**Mus musculus Ces1f, Carboxylesterase 1F**

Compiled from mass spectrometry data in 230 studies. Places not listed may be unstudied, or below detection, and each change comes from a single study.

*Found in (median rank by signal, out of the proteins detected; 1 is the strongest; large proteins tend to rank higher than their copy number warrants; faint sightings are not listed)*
- subcutaneous adipose tissue  no. 110 of 6200 (2 studies, 91 to 130)
- gonadal adipose tissue  no. 130 of 6400 (1 study)
- adipose tissue  no. 150 of 6500 (1 study)
- hepatocytes  no. 120 of 3600 (6 studies, 110 to 300)
- trachea  no. 78 of 1300 (1 study)
- kidney cortex  no. 94 of 1700 (1 study)
- kidney tubules  no. 180 of 6100 (2 studies, 170 to 190)
- liver  no. 160 of 4500 (95 studies, middle half 120 to 230)
- gonadal white adipocytes  no. 230 of 7600 (1 study)
- gonadal white adipose tissue  no. 94 of 1000 (1 study)
- visceral adipose tissue  no. 230 of 6300 (2 studies, 190 to 270)
- primary hepatocytes  no. 210 of 4900 (2 studies, 150 to 270)
- intestinal epithelial cells  no. 260 of 7300 (1 study)
- small intestine  no. 230 of 5200 (3 studies, 97 to 1300)
- kidney  no. 220 of 4600 (27 studies, middle half 130 to 650)
- intestine  no. 260 of 4500 (3 studies, 99 to 480)
- seminal vesicle  no. 130 of 560 (1 study)
- cecum  no. 420 of 4200 (1 study)
- stomach  no. 620 of 7400 (2 studies, 300 to 940)
- proximal colon  no. 570 of 5900 (1 study)
- colon epithelial cells  no. 610 of 5800 (4 studies, 200 to 2500)
- subcutaneous white adipose tissue  no. 670 of 6100 (3 studies, 150 to 690)
- epididymal white adipose tissue  no. 600 of 4800 (5 studies, 180 to 880)
- feces (microbial community with Mus musculus)  no. 260 of 750 (1 study)
- liver sinusoidal endothelial cells  no. 850 of 6500 (1 study)
- brown adipose tissue  no. 690 of 4300 (11 studies, middle half 580 to 880)
- large intestine  no. 920 of 7300 (1 study)
- ileum  no. 780 of 3800 (2 studies, 490 to 1100)
- small intestine epithelium  no. 830 of 4200 (2 studies, 650 to 1000)
- jejunum  no. 980 of 4500 (4 studies, 220 to 1500)
- kidney glomerulus  no. 1400 of 8800 (1 study)
- renal proximal tubule cells  no. 690 of 2000 (1 study)
- intestinal crypts  no. 1000 of 4100 (1 study)
- glomeruli  no. 1700 of 9700 (1 study)
- glomerulus  no. 1300 of 5200 (4 studies, 380 to 2200)
- tendon  no. 1100 of 3600 (1 study)
- colon  no. 1200 of 4400 (8 studies, middle half 850 to 1900)
- mammary xenograft tumor (Homo sapiens with Mus musculus)  no. 1800 of 8100 (1 study)
- gastric epithelial cells  no. 1500 of 4400 (1 study)
- distal colon  no. 1800 of 6000 (1 study)
- liver-recruited macrophages  no. 1600 of 4600 (1 study)
- saliva  no. 1200 of 2700 (1 study)
- thoracic aorta  no. 2100 of 7900 (1 study)
- mesangial cells  no. 1400 of 3500 (1 study)
- quadriceps muscle  no. 1700 of 4700 (2 studies)
- colon epithelium (Mus musculus with Citrobacter rodentium)  no. 2000 of 6300 (1 study)
- intestinal organoids  no. 1600 of 3600 (2 studies, 680 to 2500)
- 3T3-L1 adipocytes  no. 1300 of 2200 (1 study)
- skeletal muscle  no. 1800 of 3600 (3 studies, 850 to 1900)
- right atrium  no. 2300 of 5500 (1 study)
- lung  no. 2600 of 6000 (12 studies, middle half 1900 to 2900)
- glomerular endothelial cells  no. 2200 of 4000 (1 study)
- heart  no. 2600 of 5600 (2 studies, 2300 to 2900)
- aorta  no. 2400 of 4200 (2 studies, 2300 to 2500)
- podocytes  no. 2400 of 3500 (1 study)
- paw skin  no. 3300 of 6900 (2 studies, 2000 to 4600)
- sperm  no. 2600 of 4200 (1 study)
- liver endothelial cells  no. 2800 of 4100 (1 study)
- cardiomyocytes  no. 3300 of 5500 (1 study)
- pancreas  no. 3800 of 7400 (2 studies, 2500 to 5200)
- left atrium  no. 3300 of 5500 (1 study)
- sciatic nerve  no. 4700 of 7200 (3 studies, 4000 to 4900)

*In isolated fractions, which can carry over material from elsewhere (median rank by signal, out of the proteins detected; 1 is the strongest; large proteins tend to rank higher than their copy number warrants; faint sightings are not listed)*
- primary hepatocytes, insoluble fraction  no. 59 of 2200 (1 study)
- liver, cytoplasm  no. 110 of 6600 (1 study)
- primary hepatocytes, culture medium  no. 82 of 2900 (1 study)
- adipocytes, extracellular vesicles  no. 77 of 1800 (1 study)
- kidney, integral membranes  no. 95 of 1700 (1 study)
- liver, post-nuclear supernatant  no. 140 of 3800 (1 study)
- liver, membranes  no. 160 of 3500 (1 study)
- liver, mitochondria  no. 150 of 1800 (8 studies, middle half 120 to 180)
- gonadal white adipocytes, culture medium  no. 380 of 6900 (1 study)
- intestinal organoids, mitochondria  no. 330 of 2700 (1 study)
- liver, nucleus  no. 360 of 2800 (1 study)
- lung, extracellular vesicles  no. 390 of 2600 (1 study)
- mesothelial cells, membranes  no. 660 of 6000 (1 study)
- hepatocytes, culture medium  no. 360 of 1400 (1 study)
- brown adipose tissue, mitochondria  no. 540 of 2700 (2 studies, 300 to 780)
- kidney, mitochondria  no. 410 of 1600 (1 study)
- kidney, extracted fraction  no. 500 of 2300 (1 study)
- kidney, nuclear extract  no. 1400 of 7200 (1 study)
- liver, nuclear extract  no. 1400 of 6500 (1 study)

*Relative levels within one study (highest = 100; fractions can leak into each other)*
- liver 100, kidney 84, lung 58, heart 47, down to cerebellum 34
- kidney 100, liver 98, brain 11
- kidney 100, lung 5
- kidney 100, liver 85, brain 11
- liver 100, gonadal adipose tissue 100, kidney 91, subcutaneous white adipose tissue 83, down to bone marrow 1
- paw skin 100, sciatic nerve 42

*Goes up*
- Emc3 knockout vs floxed control [brown adipose tissue of mice]: 2.3× (n=3)
- DSS-induced colitis vs healthy control [colon of adult C57BL/6 mice]: 1.8× (n=2)
- differentiated enterocyte-like state (Wnt inhibition with IWP-2) vs crypt-like state (Wnt stimulation with CHIR99021) [mini-gut organoids grown from mouse Lgr5+ intestinal stem cells in Matrigel]: 37× (n=3)
- differentiated (Wnt inhibition, IWP-2) vs crypt-like (Wnt stimulation, CHIR99021) [mini-gut organoids grown in Matrigel from mouse Lgr5+ intestinal stem cells]: 36× (n=3)
- 4 weeks vs 1 week of age [kidney of C57BL/6J mice]: 13× (n=10)
- liver-specific Uox knockout vs control [kidney of mice with hepatocyte-specific Uox deletion and control mice]: 2.2× (n=6)
- NPLC0393 vs no NPLC0393, both with CCl4 [liver of male C57BL/6 mice]: 1.6× (n=3)
- 4 weeks vs 1 week of age [liver of C57BL/6J mice]: 19× (n=10)
- lanifibranor (30 mg/kg, 21 days) vs vehicle [liver of female Lal-/- (lysosomal acid lipase-deficient) mice]: 4× (n=4)
- p62 S351A knock-in vs p62 wild type, both with hepatocyte Atg7 knockout [cytoplasmic fraction of livers from 3-month-old C57BL/6 mice]: 1.6×
- 14-week-old vs 4-week-old females [sciatic nerve of C57BL/6J mice]: 2.5× (n=3)
- cligosiban vs vehicle gel, both with imiquimod [back skin of adult mice]: 1.6× (n=6)

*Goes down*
- obese vs lean mice, ultracentrifugation-isolated AdEVs [adipocyte-derived extracellular vesicles from epididymal white adipose tissue of male C57BL/6J mice, isolated by ultracentrifugation]: 3.5× (n=4)
- obese vs lean mice, SEC-isolated AdEVs [adipocyte-derived extracellular vesicles from epididymal white adipose tissue of male C57BL/6J mice, isolated by size-exclusion chromatography]: 7.4× (n=4)
- germline Ucp1 knockout vs wild type [brown adipose tissue of adult mice]: 1.3× (n=8)
- high-fat diet vs normal chow diet [interscapular brown adipose tissue of mice]: 1.7× (n=4)
- Citrobacter rodentium infection (14 days) vs uninfected, in epithelial Dhps-deleted mice [isolated colonic epithelial cells of mice]: 3.3× (n=3)
- epithelial Dhps deletion vs floxed control, both infected with Citrobacter rodentium [isolated colonic epithelial cells of mice]: 4.7× (n=3)
- wild-type C. rodentium-attached cells (6 dpi) vs uninfected [EpCAM+ colonic epithelial cells sorted from distal colon of C57BL/6 mice]: 1.4× (n=3)
- treated vs untreated [distal colon of mice]: 2.4× (n=8)
- Hpb infection (day 14) vs naive, in mast cell ST2 cKO mice [duodenum of adult MCPT5Cre x ST2f/f mast cell ST2 conditional knockout mice]: 2.8× (n=4)
- 8 weeks high-fat diet vs 8 weeks regular chow [epididymal visceral white adipose tissue of mice]: 2.9× (n=5)
- 4 weeks high-fat diet then 4 weeks chow vs 8 weeks regular chow [epididymal visceral white adipose tissue of mice]: 1.9× (n=5)
- Nrf2 knockout vs wild type [mitochondria-enriched fractions from early-passage intestinal organoids of C57BL/6 mice]: 83× (n=3)
- unilateral ureteral obstruction vs sham operation [kidney of adult mice]: 9.2× (n=5)
- DEN-induced tumor vs saline-treated liver [mitochondria isolated from liver of adult C3H/HeJ mice]: 1.9× (n=8)
- Apc/Smad4 intestinal cancer cachexia vs wild-type littermates, females [liver of C57BL/6N-background mice]: 2.2× (n=2)
- Apc/Smad4 intestinal cancer cachexia vs wild-type littermates, males [liver of C57BL/6N-background mice]: 1.8× (n=2)
- SEKI melanoma xenograft cachexia vs tumour-free controls, females [liver of BALB/c nude mice]: 3× (n=2)
- SEKI melanoma xenograft cachexia vs tumour-free controls, males [liver of BALB/c nude mice]: 2.6× (n=2)
- CGI-58 ASO vs control ASO, both on CDAHFD [liver of mice fed a choline-deficient, L-amino acid-defined, high-fat diet]: 1.5× (n=6)
- CCl4 vs olive oil control [liver of male C57BL/6 mice]: 1.7× (n=3)
- MYC-driven hepatocellular carcinoma (MYC on) vs normal liver (MYC off) [liver of LAP-tTA/tetO-MYC mice]: 5.8× (n=9)
- HPRT1 DsiRNA lipid nanoparticles vs no lipid nanoparticles, wild type [liver of mice]: 2× (n=3)
- hepatocyte Tsc1 knockout vs wild type [livers of adult female mice after 24 h fasting]: 2.2× (n=4)
- hepatocyte Tsc1 knockout with RagA GTP vs wild type [livers of adult female mice after 24 h fasting]: 3.9× (n=4)
- liver-specific Lonp1 knockout vs wild type [liver of mice]: 7.1× (n=3)
- cold (5 °C) vs thermoneutral (30 °C), 3 weeks [liver of male C57BL/6J mice]: 1.6× (n=8)
- C26 tumour-bearing cachexia vs PBS control, both vehicle-treated [liver of adult male CD2F1 mice]: 1.9× (n=4)
- bleomycin-induced fibrosis at day 28 vs healthy day 0 [lung tissue of mice]: 2× (n=4)
- bleomycin (21 days) vs PBS, in wild type [lung of adult C57BL/6J mice]: 1.4× (n=3)
- treated vs untreated [proximal colon of mice]: 2.1× (n=8)
- spared nerve injury vs sham surgery, 7 days after [sciatic nerve of 12-week-old female mice]: 2.3× (n=6)
- high-fat diet vs control diet [visceral white adipose tissue of adult male C57BL/6 mice]: 3.3× (n=6)
- high-fat diet in low responders vs control diet [visceral white adipose tissue of adult male C57BL/6 mice]: 2.3× (n=6)

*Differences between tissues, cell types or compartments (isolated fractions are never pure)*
- cTECs vs mTECs [Mus musculus]: 2.3× lower (n=3)
- distal vs proximal colon epithelium [Mus musculus]: 3.2× lower (n=4)
- kidney vs brain [Mus musculus]: 8.6× higher (n=2)
- kidney vs brain [Mus musculus]: 8.8× higher (n=2)
- kidney vs liver, ZT7 [Mus musculus nuclear extract]: 2.3× higher (n=3)
- kidney vs liver, ZT10 [Mus musculus nuclear extract]: 3.5× lower (n=3)
- liver vs brain [Mus musculus]: 8.6× higher (n=2)
- liver vs brain [Mus musculus]: 7.5× higher (n=2)
- lung vs kidney [Mus musculus]: 22× lower (n=3)
- lung vs liver, ZT7 [Mus musculus nuclear extract]: 6.8× lower (n=3)
- lung vs liver, ZT10 [Mus musculus nuclear extract]: 2.4× lower (n=3)
- epithelial cell-enriched fraction vs whole jejunum tissue [Mus musculus]: 2.4× higher (n=9)
- tendon vs central muscle [soleus muscle of mice, dissected into parts]: quantified only in tendon (n=4)
- tendon vs muscle-tendon junction [soleus muscle of mice, dissected into parts]: 17× higher (n=4)